Title: Tumor necrosis factor receptor superfamily member 16 (Ngfr), Rattus norvegicus

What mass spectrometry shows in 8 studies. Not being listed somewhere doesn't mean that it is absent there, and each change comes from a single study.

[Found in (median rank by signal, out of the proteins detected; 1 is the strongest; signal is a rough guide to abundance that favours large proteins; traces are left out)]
- cultured neuronal cells	rank 1500 of 6300 (1 study)
- PC12 cells	rank 1500 of 3700 (2 studies, 1100 to 1900)
- spinal cord	rank 3700 of 6000 (2 studies, 3300 to 4100)
- INS-1E cells	rank 6100 of 10000 (1 study)

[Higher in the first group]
- VAMP7 knockout vs wild type — secreted proteins in the culture medium of rat PC12 cells — 3.7× (n=3)

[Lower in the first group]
- spontaneously hypertensive vs normotensive Wistar Kyoto rats at 30 weeks — cerebral arteries of spontaneously hypertensive rats vs cerebral arteries of Wistar Kyoto rats — 2.2× (n=4)

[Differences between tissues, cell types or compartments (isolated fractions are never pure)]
- nucleus vs total lysate — Rattus norvegicus INS-1E cells — 2.2× higher (n=3)